# Homo sapiens Inositol oxygenase (MIOX)

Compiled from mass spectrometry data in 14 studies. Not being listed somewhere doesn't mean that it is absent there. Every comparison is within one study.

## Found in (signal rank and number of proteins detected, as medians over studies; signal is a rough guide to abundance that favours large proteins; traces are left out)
* kidney — no. 860 of 3200 (6 studies, 590 to 1400)
* kidney tubulointerstitium — no. 1300 of 6800 (1 study)
* kidney cortex — no. 1400 of 4600 (2 studies, 1100 to 1800)
* kidney tubules — no. 1600 of 5000 (1 study)
* urine — no. 1300 of 2200 (3 studies, 1300 to 1700)

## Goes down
* chromophobe renal cell carcinoma tumour vs adjacent healthy kidney tissue [adjacent non-tumour kidney tissue from patients with chromophobe renal cell carcinoma]: quantified only in healthy kidney (n=10)
* IFN-γ (24 h) vs no IFN-γ, both with negative control siRNA [human NCI-H1944 lung adenocarcinoma cells]: 1.4x (n=3)
* IFN-γ (48 h) vs no IFN-γ, both with negative control siRNA [human NCI-H1944 lung adenocarcinoma cells]: 1.4x (n=3)